# Proteome of human TFE3-rearranged renal cell carcinoma cells carrying a non-targeting control shRNA (1 to 435 of 7834)

TFE3-rearranged renal cell carcinoma is an aggressive kidney cancer driven by a gene fusion that places the transcription factor TFE3 under the control of a partner gene, producing a fusion protein that switches on its own set of target genes. One such target is LGI3, which the study links to tumour cell growth and invasion through the spliceosome-assembly protein GEMIN6 and the mitotic kinase Aurora B. These cultured cancer cells express a non-targeting control shRNA and serve as the baseline for LGI3 knockdown. Whole cells were lysed and digested for label-free proteomics.

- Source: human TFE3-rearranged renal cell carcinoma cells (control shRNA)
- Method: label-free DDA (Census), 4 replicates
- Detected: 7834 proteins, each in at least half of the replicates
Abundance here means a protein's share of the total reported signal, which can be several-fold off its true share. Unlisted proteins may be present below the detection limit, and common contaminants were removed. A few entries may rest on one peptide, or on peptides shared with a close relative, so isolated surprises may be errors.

rank,gene,accession,protein name,share (%)
1,VIM,P08670,Vimentin,1.5
2,ACTG1,P63261,"Actin, cytoplasmic 2",0.83
3,ACTB,P60709,"Actin, cytoplasmic 1",0.82
4,AHNAK,Q09666,Neuroblast differentiation-associated protein AHNAK,0.82
5,PLEC,Q15149,Plectin,0.55
6,FLNA,P21333,Filamin-A,0.51
7,HSPA5,P11021,Endoplasmic reticulum chaperone BiP,0.5
8,MYH9,P35579,Myosin-9,0.49
9,HSPD1,P10809,"60 kDa heat shock protein, mitochondrial",0.45
10,ANXA2,P07355,Annexin A2,0.44
11,PDIA3,P30101,Protein disulfide-isomerase A3,0.43
12,HSPA8,P11142,Heat shock cognate 71 kDa protein,0.41
13,ANXA2P2,A6NMY6,Putative annexin A2-like protein,0.39
14,HSPA9,P38646,"Stress-70 protein, mitochondrial",0.37
15,HNRNPA2B1,P22626,Heterogeneous nuclear ribonucleoproteins A2/B1,0.34
16,LMNA,P02545,Prelamin-A/C,0.34
17,P4HB,P07237,Protein disulfide-isomerase,0.33
18,HSP90AB1,P08238,Heat shock protein HSP 90-beta,0.33
19,ACTBL2,Q562R1,Beta-actin-like protein 2,0.32
20,PKM,P14618,Pyruvate kinase PKM,0.31
21,HSP90AA1,P07900,Heat shock protein HSP 90-alpha,0.31
22,SPTAN1,Q13813,"Spectrin alpha chain, non-erythrocytic 1",0.31
23,HSP90B1,P14625,Endoplasmin,0.3
24,H4C1,P62805,Histone H4,0.3
25,PRKDC,P78527,DNA-dependent protein kinase catalytic subunit,0.3
26,SPTBN1,Q01082,"Spectrin beta chain, non-erythrocytic 1",0.3
27,ENO1,P06733,Alpha-enolase,0.28
28,KRT8,P05787,"Keratin, type II cytoskeletal 8",0.27
29,ATP5F1A,P25705,"ATP synthase F(1) complex subunit alpha, mitochondrial",0.27
30,H2BC15,Q99877,Histone H2B type 1-N,0.26
31,H2BC12L,P57053,Histone H2B type F-S,0.26
32,H2BC17,P23527,Histone H2B type 1-O,0.26
33,H2BC3,P33778,Histone H2B type 1-B,0.25
34,CKAP4,Q07065,Cytoskeleton-associated protein 4,0.25
35,H1-2,P16403,Histone H1.2,0.23
36,ACTN4,O43707,Alpha-actinin-4,0.23
37,ATP5F1B,P06576,"ATP synthase F(1) complex subunit beta, mitochondrial",0.23
38,H1-4,P10412,Histone H1.4,0.22
39,BASP1,P80723,Brain acid soluble protein 1,0.21
40,TUBB,P07437,Tubulin beta chain,0.21
41,FLNB,O75369,Filamin-B,0.2
42,LMNB1,P20700,Lamin-B1,0.2
43,GAPDH,P04406,Glyceraldehyde-3-phosphate dehydrogenase,0.2
44,TLN1,Q9Y490,Talin-1,0.2
45,CLTC,Q00610,Clathrin heavy chain 1,0.19
46,EEF1A1P5,Q5VTE0,Putative elongation factor 1-alpha-like 3,0.19
47,H1-3,P16402,Histone H1.3,0.19
48,DHX9,Q08211,ATP-dependent RNA helicase A,0.19
49,HNRNPK,P61978,Heterogeneous nuclear ribonucleoprotein K,0.19
50,VDAC1,P21796,Non-selective voltage-gated ion channel VDAC1,0.18
51,POTEF,A5A3E0,POTE ankyrin domain family member F,0.18
52,ATP1A1,P05023,Sodium/potassium-transporting ATPase subunit alpha-1,0.18
53,TUBA1C,Q9BQE3,Tubulin alpha-1C chain,0.18
54,TUBA1A,Q71U36,Tubulin alpha-1A chain,0.18
55,MYH10,P35580,Myosin-10,0.18
56,NCL,P19338,Nucleolin,0.18
57,AKR1B1,P15121,Aldo-keto reductase family 1 member B1,0.18
58,CANX,P27824,Calnexin,0.18
59,TUBA1B,P68363,Tubulin alpha-1B chain,0.18
60,HNRNPC,P07910,Heterogeneous nuclear ribonucleoproteins C1/C2,0.17
61,LRPPRC,P42704,"Leucine-rich PPR motif-containing protein, mitochondrial",0.17
62,SFPQ,P23246,"Splicing factor, proline- and glutamine-rich",0.17
63,MDH2,P40926,"Malate dehydrogenase, mitochondrial",0.17
64,H2AC6,Q93077,Histone H2A type 1-C,0.17
65,H2AC18,Q6FI13,Histone H2A type 2-A,0.17
66,H2AC7,P20671,Histone H2A type 1-D,0.17
67,HSPA1B,P0DMV9,Heat shock 70 kDa protein 1B,0.17
68,TUBB4B,P68371,Tubulin beta-4B chain,0.16
69,KTN1,Q86UP2,Kinectin,0.16
70,IGF2R,P11717,Cation-independent mannose-6-phosphate receptor,0.16
71,AHNAK2,Q8IVF2,Protein AHNAK2,0.16
72,LDHB,P07195,L-lactate dehydrogenase B chain,0.16
73,RPN1,P04843,Dolichyl-diphosphooligosaccharide--protein glycosyltransferase subunit 1,0.16
74,CALD1,Q05682,Caldesmon,0.16
75,GFAP,P14136,Glial fibrillary acidic protein,0.16
76,EEF2,P13639,Elongation factor 2,0.16
77,PDIA4,P13667,Protein disulfide-isomerase A4,0.15
78,KRT18,P05783,"Keratin, type I cytoskeletal 18",0.15
79,LMNB2,Q03252,Lamin-B2,0.15
80,LDHA,P00338,L-lactate dehydrogenase A chain,0.15
81,VDAC2,P45880,Non-selective voltage-gated ion channel VDAC2,0.15
82,TUBA3D,P0DPH8,Tubulin alpha-3D chain,0.15
83,H1-5,P16401,Histone H1.5,0.15
84,RRBP1,Q9P2E9,Ribosome-binding protein 1,0.15
85,MARCKS,P29966,Myristoylated alanine-rich C-kinase substrate,0.15
86,RPS27A,P62979,Ubiquitin-ribosomal protein eS31 fusion protein,0.15
87,HNRNPA1,P09651,Heterogeneous nuclear ribonucleoprotein A1,0.15
88,HSPA2,P54652,Heat shock-related 70 kDa protein 2,0.14
89,FLNC,Q14315,Filamin-C,0.14
90,TUBA4A,P68366,Tubulin alpha-4A chain,0.14
91,EEF1A2,Q05639,Elongation factor 1-alpha 2,0.14
92,HSPA1L,P34931,Heat shock 70 kDa protein 1-like,0.14
93,HSPE1,P61604,"10 kDa heat shock protein, mitochondrial",0.14
94,POTEI,P0CG38,POTE ankyrin domain family member I,0.14
95,GOLGB1,Q14789,Golgin subfamily B member 1,0.14
96,CALR,P27797,Calreticulin,0.14
97,MKI67,P46013,Proliferation marker protein Ki-67,0.14
98,VCP,P55072,Transitional endoplasmic reticulum ATPase,0.14
99,H2AC1,Q96QV6,Histone H2A type 1-A,0.14
100,ATP2A2,P16615,Sarcoplasmic/endoplasmic reticulum calcium ATPase 2,0.13
101,TPI1,P60174,Triosephosphate isomerase,0.13
102,TPR,P12270,Nucleoprotein TPR,0.13
103,ACTN1,P12814,Alpha-actinin-1,0.13
104,TUBB2A,Q13885,Tubulin beta-2A chain,0.13
105,HSP90AB3P,Q58FF7,Putative heat shock protein HSP 90-beta-3,0.13
106,TUBB2B,Q9BVA1,Tubulin beta-2B chain,0.13
107,H2AZ2,Q71UI9,Histone H2A.V,0.13
108,YWHAZ,P63104,14-3-3 protein zeta/delta,0.13
109,IQGAP1,P46940,Ras GTPase-activating-like protein IQGAP1,0.13
110,H2AX,P16104,Histone H2AX,0.13
111,YWHAE,P62258,14-3-3 protein epsilon,0.13
112,GANAB,Q14697,Neutral alpha-glucosidase AB,0.13
113,SLC25A3,Q00325,Solute carrier family 25 member 3,0.13
114,PHB1,P35232,Prohibitin 1,0.13
115,RPS3,P23396,Small ribosomal subunit protein uS3,0.13
116,NUMA1,Q14980,Nuclear mitotic apparatus protein 1,0.13
117,VAT1,Q99536,Synaptic vesicle membrane protein VAT-1 homolog,0.13
118,ICAM1,P05362,Intercellular adhesion molecule 1,0.12
119,IMMT,Q16891,MICOS complex subunit MIC60,0.12
120,H2AC21,Q8IUE6,Histone H2A type 2-B,0.12
121,MYH11,P35749,Myosin-11,0.12
122,ITGB1,P05556,Integrin beta-1,0.12
123,DYNC1H1,Q14204,Cytoplasmic dynein 1 heavy chain 1,0.12
124,FN1,P02751,Fibronectin,0.12
125,PPIB,P23284,Peptidyl-prolyl cis-trans isomerase B,0.12
126,HNRNPM,P52272,Heterogeneous nuclear ribonucleoprotein M,0.12
127,HNRNPU,Q00839,Heterogeneous nuclear ribonucleoprotein U,0.12
128,DES,P17661,Desmin,0.11
129,RPLP2,P05387,Large ribosomal subunit protein P2,0.11
130,HNRNPL,P14866,Heterogeneous nuclear ribonucleoprotein L,0.11
131,TUBA8,Q9NY65,Tubulin alpha-8 chain,0.11
132,NPM1,P06748,Nucleophosmin,0.11
133,POTEKP,Q9BYX7,Putative beta-actin-like protein 3,0.11
134,ACADVL,P49748,"Very long-chain specific acyl-CoA dehydrogenase, mitochondrial",0.11
135,YBX1,P67809,Y-box-binding protein 1,0.11
136,H3C15,Q71DI3,Histone H3.2,0.11
137,SND1,Q7KZF4,Staphylococcal nuclease domain-containing protein 1,0.11
138,KRT7,P08729,"Keratin, type II cytoskeletal 7",0.11
139,PFN1,P07737,Profilin-1,0.11
140,RANBP2,P49792,E3 SUMO-protein ligase RanBP2,0.1
141,AKAP12,Q02952,A-kinase anchor protein 12,0.1
142,HSP90AA2P,Q14568,Heat shock protein HSP 90-alpha A2,0.1
143,MAP4,P27816,Microtubule-associated protein 4,0.1
144,POTEJ,P0CG39,POTE ankyrin domain family member J,0.1
145,EZR,P15311,Ezrin,0.1
146,RPL7A,P62424,Large ribosomal subunit protein eL8,0.1
147,PRKCSH,P14314,Glucosidase 2 subunit beta,0.1
148,H3C1,P68431,Histone H3.1,0.1
149,PRDX1,Q06830,Peroxiredoxin-1,0.1
150,STOML2,Q9UJZ1,"Stomatin-like protein 2, mitochondrial",0.099
151,TPM1,P09493,Tropomyosin alpha-1 chain,0.098
152,SHMT2,P34897,"Serine hydroxymethyltransferase, mitochondrial",0.098
153,SNRNP200,O75643,U5 small nuclear ribonucleoprotein 200 kDa helicase,0.097
154,LGALS1,P09382,Galectin-1,0.097
155,RPLP0,P05388,Large ribosomal subunit protein uL10,0.096
156,H3-3A,P84243,Histone H3.3,0.096
157,RPL13,P26373,Large ribosomal subunit protein eL13,0.096
158,KHSRP,Q92945,Far upstream element-binding protein 2,0.095
159,HNRNPR,O43390,Heterogeneous nuclear ribonucleoprotein R,0.094
160,CCT8,P50990,T-complex protein 1 subunit theta,0.094
161,MYOF,Q9NZM1,Myoferlin,0.094
162,SEC22B,O75396,Vesicle-trafficking protein SEC22b,0.094
163,PLOD2,O00469,"Procollagen-lysine,2-oxoglutarate 5-dioxygenase 2",0.093
164,HADHA,P40939,"Trifunctional enzyme subunit alpha, mitochondrial",0.093
165,RPS3A,P61247,Small ribosomal subunit protein eS1,0.093
166,BCAP31,P51572,B-cell receptor-associated protein 31,0.093
167,ALDOA,P04075,Fructose-bisphosphate aldolase A,0.092
168,MSN,P26038,Moesin,0.092
169,CTSD,P07339,Cathepsin D,0.092
170,TMPO,P42167,"Lamina-associated polypeptide 2, isoforms beta/gamma",0.091
171,TPM2,P07951,Tropomyosin beta chain,0.091
172,NUP205,Q92621,Nuclear pore complex protein Nup205,0.09
173,TPM4,P67936,Tropomyosin alpha-4 chain,0.09
174,ITGAV,P06756,Integrin alpha-V,0.089
175,YWHAB,P31946,14-3-3 protein beta/alpha,0.089
176,PCBP2,Q15366,Poly(rC)-binding protein 2,0.088
177,PRPF8,Q6P2Q9,Pre-mRNA-processing-splicing factor 8,0.088
178,HSPA4,P34932,Heat shock 70 kDa protein 4,0.088
179,CAP1,Q01518,Adenylyl cyclase-associated protein 1,0.088
180,PGK1,P00558,Phosphoglycerate kinase 1,0.087
181,PARP1,P09874,Poly [ADP-ribose] polymerase 1,0.087
182,EPB41L2,O43491,Band 4.1-like protein 2,0.087
183,HSP90AB2P,Q58FF8,Putative heat shock protein HSP 90-beta 2,0.086
184,HMGN2,P05204,Non-histone chromosomal protein HMG-17,0.085
185,GCN1,Q92616,Stalled ribosome sensor GCN1,0.084
186,CORO1C,Q9ULV4,Coronin-1C,0.084
187,PDHA1,P08559,"Pyruvate dehydrogenase E1 component subunit alpha, somatic form, mitochondrial",0.084
188,HMGA1,P17096,High mobility group protein HMG-I/HMG-Y,0.084
189,ENO3,P13929,Beta-enolase,0.084
190,SYNCRIP,O60506,Heterogeneous nuclear ribonucleoprotein Q,0.083
191,PHB2,Q99623,Prohibitin-2,0.083
192,DDX21,Q9NR30,Nucleolar RNA helicase 2,0.083
193,VCL,P18206,Vinculin,0.083
194,ATP1A3,P13637,Sodium/potassium-transporting ATPase subunit alpha-3,0.082
195,RPL17,P18621,Large ribosomal subunit protein uL22,0.082
196,H2BK1,A0A2R8Y619,Histone H2B type 2-K1,0.081
197,PRPH,P41219,Peripherin,0.081
198,HNRNPCL1,O60812,Heterogeneous nuclear ribonucleoprotein C-like 1,0.081
199,PCBP1,Q15365,Poly(rC)-binding protein 1,0.08
200,TCOF1,Q13428,Treacle protein,0.08
201,HSPA6,P17066,Heat shock 70 kDa protein 6,0.08
202,MYL6,P60660,Myosin light polypeptide 6,0.08
203,PDIA6,Q15084,Protein disulfide-isomerase A6,0.079
204,GLS,O94925,"Glutaminase kidney isoform, mitochondrial",0.079
205,ILF3,Q12906,Interleukin enhancer-binding factor 3,0.078
206,MYH14,Q7Z406,Myosin-14,0.078
207,DDX17,Q92841,Probable ATP-dependent RNA helicase DDX17,0.078
208,MATR3,P43243,Matrin-3,0.078
209,YWHAG,P61981,14-3-3 protein gamma,0.078
210,RTN4,Q9NQC3,Reticulon-4,0.078
211,TUFM,P49411,"Elongation factor Tu, mitochondrial",0.077
212,PSAP,P07602,Prosaposin,0.077
213,YWHAQ,P27348,14-3-3 protein theta,0.077
214,EEA1,Q15075,Early endosome antigen 1,0.077
215,PSIP1,O75475,PC4 and SFRS1-interacting protein,0.076
216,MACF1,Q9UPN3,"Microtubule-actin cross-linking factor 1, isoforms 1/2/3/4/5",0.076
217,DST,Q03001,Dystonin,0.076
218,SERBP1,Q8NC51,SERPINE1 mRNA-binding protein 1,0.075
219,SLC25A5,P05141,ADP/ATP translocase 2,0.075
220,HNRNPA3,P51991,Heterogeneous nuclear ribonucleoprotein A3,0.074
221,CTTN,Q14247,Src substrate cortactin,0.074
222,HM13,Q8TCT9,Signal peptide peptidase,0.074
223,SLC25A6,P12236,ADP/ATP translocase 3,0.073
224,CD44,P16070,CD44 antigen,0.073
225,ITGB3,P05106,Integrin beta-3,0.073
226,SYNE2,Q8WXH0,Nesprin-2,0.073
227,SF3B1,O75533,Splicing factor 3B subunit 1,0.072
228,SF3B2,Q13435,Splicing factor 3B subunit 2,0.072
229,HNRNPCL4,P0DMR1,Heterogeneous nuclear ribonucleoprotein C-like 4,0.071
230,MTREX,P42285,Exosome RNA helicase MTR4,0.071
231,AIFM1,O95831,"Apoptosis-inducing factor 1, mitochondrial",0.07
232,PFKP,Q01813,"ATP-dependent 6-phosphofructokinase, platelet type",0.07
233,CHCHD3,Q9NX63,MICOS complex subunit MIC19,0.07
234,TRAP1,Q12931,"Heat shock protein 75 kDa, mitochondrial",0.07
235,HNRNPD,Q14103,Heterogeneous nuclear ribonucleoprotein D0,0.07
236,CALM2,P0DP24,Calmodulin-2,0.069
237,RPL4,P36578,Large ribosomal subunit protein uL4,0.069
238,TUBB4A,P04350,Tubulin beta-4A chain,0.069
239,HNRNPA1L2,Q32P51,Heterogeneous nuclear ribonucleoprotein A1-like 2,0.069
240,GLUD1,P00367,"Glutamate dehydrogenase 1, mitochondrial",0.068
241,ALDH18A1,P54886,Delta-1-pyrroline-5-carboxylate synthase,0.068
242,DDX5,P17844,Probable ATP-dependent RNA helicase DDX5,0.067
243,XRCC6,P12956,X-ray repair cross-complementing protein 6,0.067
244,LONP1,P36776,"Lon protease homolog, mitochondrial",0.067
245,CFL1,P23528,Cofilin-1,0.067
246,TAGLN2,P37802,Transgelin-2,0.067
247,INA,Q16352,Alpha-internexin,0.066
248,ATP1A2,P50993,Sodium/potassium-transporting ATPase subunit alpha-2,0.066
249,TFRC,P02786,Transferrin receptor protein 1,0.066
250,SQOR,Q9Y6N5,"Sulfide:quinone oxidoreductase, mitochondrial",0.066
251,SOD2,P04179,"Superoxide dismutase [Mn], mitochondrial",0.066
252,P4HA2,O15460,Prolyl 4-hydroxylase subunit alpha-2,0.066
253,ATP5PO,P48047,"ATP synthase peripheral stalk subunit OSCP, mitochondrial",0.066
254,TUBB3,Q13509,Tubulin beta-3 chain,0.066
255,CALU,O43852,Calumenin,0.066
256,MAP1B,P46821,Microtubule-associated protein 1B,0.066
257,RAB7A,P51149,Ras-related protein Rab-7a,0.066
258,MSTO1,Q9BUK6,Protein misato homolog 1,0.065
259,WWC2,Q6AWC2,Protein WWC2,0.065
260,CTNNA1,P35221,Catenin alpha-1,0.065
261,PCBP3,P57721,Poly(rC)-binding protein 3,0.065
262,TKT,P29401,Transketolase,0.064
263,ERP29,P30040,Endoplasmic reticulum resident protein 29,0.064
264,RPS19,P39019,Small ribosomal subunit protein eS19,0.064
265,DLD,P09622,"Dihydrolipoyl dehydrogenase, mitochondrial",0.064
266,EPRS1,P07814,Bifunctional glutamate/proline--tRNA ligase,0.064
267,HMGN1,P05114,Non-histone chromosomal protein HMG-14,0.064
268,RPL5,P46777,Large ribosomal subunit protein uL18,0.063
269,TPM3,P06753,Tropomyosin alpha-3 chain,0.063
270,FASN,P49327,Fatty acid synthase,0.063
271,RAB1A,P62820,Ras-related protein Rab-1A,0.063
272,NUP98,P52948,Nuclear pore complex protein Nup98-Nup96,0.063
273,PA2G4,Q9UQ80,Proliferation-associated protein 2G4,0.063
274,RPS4X,P62701,"Small ribosomal subunit protein eS4, X isoform",0.063
275,HUWE1,Q7Z6Z7,E3 ubiquitin-protein ligase HUWE1,0.062
276,RBMX,P38159,"RNA-binding motif protein, X chromosome",0.062
277,CENPF,P49454,Centromere protein F,0.062
278,SMC3,Q9UQE7,Structural maintenance of chromosomes protein 3,0.062
279,PRPF6,O94906,Pre-mRNA-processing factor 6,0.062
280,GOLGA4,Q13439,Golgin subfamily A member 4,0.062
281,STIP1,P31948,Stress-induced-phosphoprotein 1,0.062
282,LRRC59,Q96AG4,Leucine-rich repeat-containing protein 59,0.062
283,MCAM,P43121,Cell surface glycoprotein MUC18,0.061
284,GLG1,Q92896,Golgi apparatus protein 1,0.061
285,MT2A,P02795,Metallothionein-2,0.061
286,STT3A,P46977,Dolichyl-diphosphooligosaccharide--protein glycosyltransferase subunit STT3A,0.061
287,RPL28,P46779,Large ribosomal subunit protein eL28,0.061
288,SEC61A1,P61619,Protein transport protein Sec61 subunit alpha isoform 1,0.06
289,SUPT16H,Q9Y5B9,FACT complex subunit SPT16,0.06
290,DPP4,P27487,Dipeptidyl peptidase 4,0.06
291,NIPBL,Q6KC79,Nipped-B-like protein,0.06
292,HNRNPAB,Q99729,Heterogeneous nuclear ribonucleoprotein A/B,0.06
293,COX5B,P10606,"Cytochrome c oxidase subunit 5B, mitochondrial",0.06
294,SF3A1,Q15459,Splicing factor 3A subunit 1,0.059
295,SMC1A,Q14683,Structural maintenance of chromosomes protein 1A,0.059
296,RPL6,Q02878,Large ribosomal subunit protein eL6,0.059
297,GNB1,P62873,Guanine nucleotide-binding protein G(I)/G(S)/G(T) subunit beta-1,0.059
298,MYL6B,P14649,Myosin light chain 6B,0.058
299,TXNDC5,Q8NBS9,Thioredoxin domain-containing protein 5,0.058
300,MT1X,P80297,Metallothionein-1X,0.058
301,GPI,P06744,Glucose-6-phosphate isomerase,0.058
302,NUP210,Q8TEM1,Nuclear pore membrane glycoprotein 210,0.058
303,ETFA,P13804,"Electron transfer flavoprotein subunit alpha, mitochondrial",0.058
304,S100A11,P31949,Protein S100-A11,0.058
305,RPL31,P62899,Large ribosomal subunit protein eL31,0.058
306,ABRAXAS2,Q15018,BRISC complex subunit Abraxas 2,0.057
307,SRSF1,Q07955,Serine/arginine-rich splicing factor 1,0.057
308,HYOU1,Q9Y4L1,Hypoxia up-regulated protein 1,0.057
309,AKAP9,Q99996,A-kinase anchor protein 9,0.057
310,ACAT1,P24752,"Acetyl-CoA acetyltransferase, mitochondrial",0.057
311,RPS14,P62263,Small ribosomal subunit protein uS11,0.056
312,MACROH2A1,O75367,Core histone macro-H2A.1,0.056
313,THRAP3,Q9Y2W1,Thyroid hormone receptor-associated protein 3,0.056
314,UQCRC2,P22695,"Cytochrome b-c1 complex subunit 2, mitochondrial",0.056
315,GOT2,P00505,"Aspartate aminotransferase, mitochondrial",0.056
316,NSF,P46459,Vesicle-fusing ATPase,0.056
317,ACLY,P53396,ATP-citrate synthase,0.056
318,RPL12,P30050,Large ribosomal subunit protein uL11,0.056
319,RPL18,Q07020,Large ribosomal subunit protein eL18,0.056
320,HNRNPA1L3,A0A2R8Y4L2,Heterogeneous nuclear ribonucleoprotein A1-like 3,0.056
321,MTDH,Q86UE4,Protein LYRIC,0.056
322,UBA1,P22314,Ubiquitin-like modifier-activating enzyme 1,0.055
323,TP53BP1,Q12888,TP53-binding protein 1,0.055
324,RNF213,Q63HN8,E3 ubiquitin-protein ligase RNF213,0.055
325,FUBP1,Q96AE4,Far upstream element-binding protein 1,0.054
326,HSD17B4,P51659,Peroxisomal multifunctional enzyme type 2,0.054
327,MYBBP1A,Q9BQG0,Myb-binding protein 1A,0.054
328,LDHC,P07864,L-lactate dehydrogenase C chain,0.054
329,PPIA,P62937,Peptidyl-prolyl cis-trans isomerase A,0.054
330,LDHAL6A,Q6ZMR3,L-lactate dehydrogenase A-like 6A,0.054
331,RPS6,P62753,Small ribosomal subunit protein eS6,0.054
332,HADHB,P55084,"Trifunctional enzyme subunit beta, mitochondrial",0.054
333,CNN3,Q15417,Calponin-3,0.054
334,TOP1,P11387,DNA topoisomerase 1,0.054
335,ACAA2,P42765,"3-ketoacyl-CoA thiolase, mitochondrial",0.054
336,HSP90AB4P,Q58FF6,Putative heat shock protein HSP 90-beta 4,0.054
337,SDHA,P31040,"Succinate dehydrogenase [ubiquinone] flavoprotein subunit, mitochondrial",0.054
338,XRCC5,P13010,X-ray repair cross-complementing protein 5,0.054
339,P4HA1,P13674,Prolyl 4-hydroxylase subunit alpha-1,0.054
340,RBM14,Q96PK6,RNA-binding protein 14,0.054
341,ITGA3,P26006,Integrin alpha-3,0.054
342,CCT4,P50991,T-complex protein 1 subunit delta,0.053
343,TOP2A,P11388,DNA topoisomerase 2-alpha,0.053
344,RPL3,P39023,Large ribosomal subunit protein uL3,0.053
345,RPS9,P46781,Small ribosomal subunit protein uS4,0.053
346,CS,O75390,"Citrate synthase, mitochondrial",0.053
347,ACOT7,O00154,Cytosolic acyl coenzyme A thioester hydrolase,0.053
348,ATAD3A,Q9NVI7,ATPase family AAA domain-containing protein 3A,0.053
349,HDLBP,Q00341,Vigilin,0.053
350,CAND1,Q86VP6,Cullin-associated NEDD8-dissociated protein 1,0.053
351,SUPT6H,Q7KZ85,Transcription elongation factor SPT6,0.052
352,HP1BP3,Q5SSJ5,Heterochromatin protein 1-binding protein 3,0.052
353,TXN,P10599,Thioredoxin,0.052
354,HNRNPUL2,Q1KMD3,Heterogeneous nuclear ribonucleoprotein U-like protein 2,0.052
355,NOP2,P46087,28S rRNA (cytosine(4447)-C(5))-methyltransferase,0.052
356,STX7,O15400,Syntaxin-7,0.052
357,LETM1,O95202,Mitochondrial proton/calcium exchanger protein,0.052
358,HNRNPDL,O14979,Heterogeneous nuclear ribonucleoprotein D-like,0.052
359,ATP4A,P20648,Potassium-transporting ATPase alpha chain 1,0.051
360,SNRNP70,P08621,U1 small nuclear ribonucleoprotein 70 kDa,0.051
361,SRRT,Q9BXP5,Serrate RNA effector molecule homolog,0.051
362,RAB5C,P51148,Ras-related protein Rab-5C,0.051
363,SCP2,P22307,Sterol carrier protein 2,0.051
364,ATP2A1,O14983,Sarcoplasmic/endoplasmic reticulum calcium ATPase 1,0.051
365,NUDC,Q9Y266,Nuclear migration protein nudC,0.051
366,HK1,P19367,Hexokinase-1,0.051
367,STOM,P27105,Stomatin,0.05
368,LAMC1,P11047,Laminin subunit gamma-1,0.05
369,RALY,Q9UKM9,RNA-binding protein Raly,0.05
370,RPS18,P62269,Small ribosomal subunit protein uS13,0.05
371,RPL23A,P62750,Large ribosomal subunit protein uL23,0.05
372,ANPEP,P15144,Aminopeptidase N,0.05
373,SLC25A4,P12235,ADP/ATP translocase 1,0.05
374,MYO18A,Q92614,Unconventional myosin-XVIIIa,0.05
375,RSL1D1,O76021,Ribosomal L1 domain-containing protein 1,0.05
376,TRIP12,Q14669,E3 ubiquitin-protein ligase TRIP12,0.05
377,EFTUD2,Q15029,116 kDa U5 small nuclear ribonucleoprotein component,0.05
378,MYO1C,O00159,Unconventional myosin-Ic,0.049
379,HLA-A,P04439,"HLA class I histocompatibility antigen, A alpha chain",0.049
380,RFC1,P35251,Replication factor C subunit 1,0.049
381,HSD17B10,Q99714,3-hydroxyacyl-CoA dehydrogenase type-2,0.049
382,YWHAH,Q04917,14-3-3 protein eta,0.049
383,NNT,Q13423,"NAD(P) transhydrogenase, mitochondrial",0.049
384,EIF4G1,Q04637,Eukaryotic translation initiation factor 4 gamma 1,0.049
385,SYNE1,Q8NF91,Nesprin-1,0.049
386,RPN2,P04844,Dolichyl-diphosphooligosaccharide--protein glycosyltransferase subunit 2,0.049
387,HNRNPH1,P31943,Heterogeneous nuclear ribonucleoprotein H,0.049
388,CDC37,Q16543,Hsp90 co-chaperone Cdc37,0.049
389,RBMXL1,Q96E39,"RNA binding motif protein, X-linked-like-1",0.048
390,XPO1,O14980,Exportin-1,0.048
391,RPS5,P46782,Small ribosomal subunit protein uS7,0.048
392,TUBB6,Q9BUF5,Tubulin beta-6 chain,0.048
393,KPNB1,Q14974,Importin subunit beta-1,0.048
394,SMC4,Q9NTJ3,Structural maintenance of chromosomes protein 4,0.048
395,VAPB,O95292,Vesicle-associated membrane protein-associated protein B/C,0.048
396,HNRNPH3,P31942,Heterogeneous nuclear ribonucleoprotein H3,0.048
397,HLA-C,P10321,"HLA class I histocompatibility antigen, C alpha chain",0.048
398,RAB1B,Q9H0U4,Ras-related protein Rab-1B,0.048
399,SVIL,O95425,Supervillin,0.048
400,LIMA1,Q9UHB6,LIM domain and actin-binding protein 1,0.048
401,CDC42,P60953,Cell division control protein 42 homolog,0.048
402,SRRM2,Q9UQ35,Serine/arginine repetitive matrix protein 2,0.048
403,CCNB1,P14635,G2/mitotic-specific cyclin-B1,0.047
404,KIF5B,P33176,Kinesin-1 heavy chain,0.047
405,H3-7,Q5TEC6,Histone H3-7,0.047
406,RIPOR2,Q9Y4F9,Rho family-interacting cell polarization regulator 2,0.047
407,COL7A1,Q02388,Collagen alpha-1(VII) chain,0.047
408,SLC3A2,P08195,Amino acid transporter heavy chain SLC3A2,0.047
409,GNB2,P62879,Guanine nucleotide-binding protein G(I)/G(S)/G(T) subunit beta-2,0.046
410,DBN1,Q16643,Drebrin,0.046
411,RPL13A,P40429,Large ribosomal subunit protein uL13,0.046
412,DDX3X,O00571,ATP-dependent RNA helicase DDX3X,0.046
413,CCT3,P49368,T-complex protein 1 subunit gamma,0.046
414,LAMP1,P11279,Lysosome-associated membrane glycoprotein 1,0.046
415,AP2B1,P63010,AP-2 complex subunit beta,0.046
416,CLTA,P09496,Clathrin light chain A,0.046
417,IDH2,P48735,"Isocitrate dehydrogenase [NADP], mitochondrial",0.045
418,STAU1,O95793,Double-stranded RNA-binding protein Staufen homolog 1,0.045
419,COX4I1,P13073,"Cytochrome c oxidase subunit 4 isoform 1, mitochondrial",0.045
420,TUBB8,Q3ZCM7,Tubulin beta-8 chain,0.045
421,CCT2,P78371,T-complex protein 1 subunit beta,0.045
422,PMM2,O15305,Phosphomannomutase 2,0.045
423,TRAPPC9,Q96Q05,Trafficking protein particle complex subunit 9,0.045
424,GDI2,P50395,Rab GDP dissociation inhibitor beta,0.045
425,AHCTF1,Q8WYP5,Protein ELYS,0.045
426,CCT7,Q99832,T-complex protein 1 subunit eta,0.045
427,LAMB1,P07942,Laminin subunit beta-1,0.045
428,MCM6,Q14566,DNA replication licensing factor MCM6,0.045
429,GPD2,P43304,"Glycerol-3-phosphate dehydrogenase, mitochondrial",0.044
430,EIF2S3,P41091,Eukaryotic translation initiation factor 2 subunit 3,0.044
431,BSG,P35613,Basigin,0.044
432,COPA,P53621,Coatomer subunit alpha,0.044
433,TRIM28,Q13263,Transcription intermediary factor 1-beta,0.044
434,SRSF3,P84103,Serine/arginine-rich splicing factor 3,0.044
435,NUP153,P49790,Nuclear pore complex protein Nup153,0.044

Vimentin ranks first, ahead of cytoplasmic actins, and the rest of the top is cytoskeletal scaffolds such as AHNAK, plectin, filamin-A and non-muscle myosin, together with ER and mitochondrial chaperones, histones and glycolytic enzymes. Keratin 8 is also high, so these carcinoma cells keep an epithelial keratin alongside strong vimentin expression. Pseudogene and actin-like entries such as ANXA2P2, EEF1A1P5 and ACTBL2 probably reflect peptides shared with their abundant parent proteins.